**Lysine-butanoic acid**

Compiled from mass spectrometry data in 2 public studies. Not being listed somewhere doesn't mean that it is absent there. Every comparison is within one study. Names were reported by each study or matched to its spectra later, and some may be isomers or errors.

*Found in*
- mother bulb (Corydalis yanhusuo)  1 study
- son bulb (Corydalis yanhusuo)  1 study
- fruit (Eriobotrya japonica)  1 study